Saccharomyces cerevisiae Polyamine transporter 2 (TPO2)

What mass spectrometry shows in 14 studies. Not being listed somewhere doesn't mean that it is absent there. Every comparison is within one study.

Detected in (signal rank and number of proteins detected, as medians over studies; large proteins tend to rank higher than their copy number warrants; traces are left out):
• cultured cells — #2000 of 3200 (4 studies, 1500 to 2100)

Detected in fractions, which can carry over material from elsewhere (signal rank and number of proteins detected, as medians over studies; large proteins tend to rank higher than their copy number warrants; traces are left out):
• cultured cells, vacuolar membrane — #610 of 2600 (1 study)

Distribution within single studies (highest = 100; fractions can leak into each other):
• fractions of cultured cells: ER membranes, Rtn1 immunoisolation 100, carbonate-washed membranes 64, crude membranes 31, whole 13

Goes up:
• Saccharomyces cerevisiae cells; 30 min recovery vs YPE growth, wild type: 5.2-fold (n=3)
• Saccharomyces cerevisiae cells; 2 h recovery vs YPE growth, wild type: 4.7-fold (n=3)
• exponentially growing Saccharomyces cerevisiae W303 cells in YEPD medium at 25 °C; ubc4 deletion vs wild type: 1.7-fold (n=3)
• mitochondria isolated from Saccharomyces cerevisiae YPH499 cells; 37 °C vs 23 °C in wild type: 10-fold (n=4)

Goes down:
• whole cells of Saccharomyces cerevisiae strain BY4741; oleate vs glucose as carbon source: quantified only in glucose (n=4)

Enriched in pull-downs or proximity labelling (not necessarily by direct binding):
• anti-GFP pull-downs from rapamycin-treated Saccharomyces cerevisiae cells; eGFP-Atg8 pull-down (wild-type Ede1) vs untagged control: 4.2-fold (n=4)

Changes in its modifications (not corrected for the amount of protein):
• S102 phosphorylation (P53283): Saccharomyces cerevisiae wild-type cells grown in synthetic dextrose complete medium; nitrogen starvation vs exponential growth, wild type: 2.2-fold lower (n=6)
• S102 and/or S105 phosphorylation (P53283): Saccharomyces cerevisiae BY4741 and GAL1-PPZ1 strain cells grown on raffinose and shifted to galactose; Ppz1 overexpression vs wild type, 240 min in galactose: 20-fold higher (n=4)
• S105 phosphorylation (P53283): Saccharomyces cerevisiae wild-type cells grown in synthetic dextrose complete medium; nitrogen starvation vs exponential growth, wild type: 2.3-fold lower (n=6)
• S50 phosphorylation (P53283): Saccharomyces cerevisiae cells grown in synthetic dextrose complete medium; rapamycin for 1 h vs untreated, in npr1 deletion cells: 1.9-fold lower (n=3)
• S50 phosphorylation (P53283): Saccharomyces cerevisiae wild-type cells grown in synthetic dextrose complete medium; nitrogen starvation vs exponential growth, wild type: 1.8-fold lower (n=6)
• S50 phosphorylation (P53283): Saccharomyces cerevisiae BY4741 cells; starvation vs exponential growth: 3.3-fold lower (n=2)
• S96 phosphorylation (P53283): Saccharomyces cerevisiae cells grown in synthetic dextrose complete medium; rapamycin for 1 h vs untreated, in npr1 deletion cells: 1.5-fold lower (n=3)
• S96 phosphorylation (P53283): Saccharomyces cerevisiae wild-type cells grown in synthetic dextrose complete medium; nitrogen starvation vs exponential growth, wild type: 2.9-fold lower (n=6)
• T109 phosphorylation (P53283): Saccharomyces cerevisiae cells grown in synthetic dextrose complete medium; rim15 deletion vs wild type, both treated with rapamycin for 1 h: 8.2-fold higher (n=3)
• T109 phosphorylation (P53283): Saccharomyces cerevisiae wild-type cells grown in synthetic dextrose complete medium; nitrogen starvation vs exponential growth, wild type: 2.1-fold lower (n=6)
• T43 phosphorylation (P53283): Saccharomyces cerevisiae wild-type cells grown in synthetic dextrose complete medium; nitrogen starvation vs exponential growth, wild type: 3.7-fold lower (n=6)
• T45 phosphorylation (P53283): Saccharomyces cerevisiae cells grown in synthetic dextrose complete medium; rim15 deletion vs wild type, both treated with rapamycin for 1 h: 3.2-fold higher (n=3)
• T45 phosphorylation (P53283): Saccharomyces cerevisiae BY4741 cells; starvation vs exponential growth: quantified only in Exponential (n=2)
• T45 and/or T47 phosphorylation (P53283): Saccharomyces cerevisiae BY4741 and GAL1-PPZ1 strain cells grown on raffinose and shifted to galactose; Ppz1 overexpression vs wild type, 240 min in galactose: 3.8-fold higher (n=4)
• T47 phosphorylation (P53283): Saccharomyces cerevisiae cells grown in synthetic dextrose complete medium; rapamycin for 1 h vs untreated, in npr1 deletion cells: 1.6-fold higher (n=3)
• T93 phosphorylation (P53283): Saccharomyces cerevisiae cells grown in synthetic dextrose complete medium; rim15 deletion vs wild type, both treated with rapamycin for 1 h: 6.6-fold higher (n=3)
• T93 phosphorylation (P53283): Saccharomyces cerevisiae wild-type cells grown in synthetic dextrose complete medium; nitrogen starvation vs exponential growth, wild type: 4.3-fold lower (n=6)